**RH40, DEAD-box ATP-dependent RNA helicase 40, Arabidopsis thaliana**

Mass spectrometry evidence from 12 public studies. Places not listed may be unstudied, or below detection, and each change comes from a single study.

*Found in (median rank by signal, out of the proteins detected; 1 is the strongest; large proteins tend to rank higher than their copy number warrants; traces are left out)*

• seedling	no. 3000 of 5800 (1 study)
• cultured cells	no. 3000 of 5100 (2 studies, 2200 to 3900)
• whole plant	no. 4900 of 10000 (1 study)
• seed	no. 5100 of 7800 (1 study)

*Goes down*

• Arabidopsis thaliana plants; nitrogen starvation vs control with nitrogen, in atg5 knockout: quantified only in atg5 control (n=4)

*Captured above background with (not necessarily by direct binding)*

• streptavidin-enriched biotinylated proteins from aerial parts of estradiol-induced transgenic Arabidopsis thaliana plants; MKK2-TurboID pull-down vs TurboID alone: quantified only in MKK2-TurboID (n=3)
• anti-FLAG pull-downs from flowers of Arabidopsis thaliana; NRPD1-3xFLAG pull-down vs nrpd1-3 mutant without tag: 10× (n=3)
• pull-downs with beads from nucleoplasmic protein extract of Arabidopsis thaliana; AtGRP7 RNA-bait pull-down vs empty beads: 2.6× (n=4)
• anti-GFP pull-downs from Arabidopsis thaliana seedlings; GFP-AGO1 pull-down vs Col-0 (no GFP) control pull-down, both after 1 h at 37°C: 6.6× (n=4)
• streptavidin pull-downs from 10-day-old Arabidopsis thaliana seedlings; ACINUS-TurboID vs TurboID-YFP control: 15× (n=3)
• streptavidin pull-downs from 10-day-old Arabidopsis thaliana seedlings; ACINUSΔRSB-TurboID vs TurboID-YFP control: 4.7× (n=3)
• streptavidin pull-downs from 10-day-old Arabidopsis thaliana seedlings; PININ-TurboID vs TurboID-YFP control: 39× (n=3)
• streptavidin pull-downs from 10-day-old Arabidopsis thaliana seedlings; SR45-TurboID vs TurboID-YFP control: 45× (n=3)
• streptavidin pull-downs from biotin-treated Arabidopsis thaliana seedlings expressing TurboID fusions; RSB-TurboID pull-down vs YFP-TurboID control: 4.7× (n=3)

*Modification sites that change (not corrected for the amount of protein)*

• S1013 phosphorylation (Q9SQV1): Arabidopsis thaliana suspension cell cultures; phosphate vs phosphate-starved: 8.5× lower (n=4)
• S1013 phosphorylation (Q9SQV1): Arabidopsis thaliana suspension cell cultures; phosphate vs phosphite: 13× lower (n=3)
• S1015 phosphorylation (Q9SQV1): Arabidopsis thaliana suspension cell cultures; phosphate vs phosphate-starved: 11× lower (n=4)
• S1015 phosphorylation (Q9SQV1): Arabidopsis thaliana suspension cell cultures; phosphate vs phosphite: 7.8× lower (n=3)
• S1017 phosphorylation (Q9SQV1): Arabidopsis thaliana suspension cell cultures; phosphate vs phosphate-starved: 11× lower (n=4)
• S1017 phosphorylation (Q9SQV1): Arabidopsis thaliana suspension cell cultures; phosphate vs phosphite: 11× lower (n=3)
• S1019 phosphorylation (Q9SQV1): Arabidopsis thaliana suspension cell cultures; phosphate vs phosphate-starved: 7.8× lower (n=4)
• S1019 phosphorylation (Q9SQV1): Arabidopsis thaliana suspension cell cultures; phosphate vs phosphite: 4.6× lower (n=3)
• Y1014 phosphorylation (Q9SQV1): Arabidopsis thaliana suspension cell cultures; phosphate vs phosphate-starved: 5.3× lower (n=4)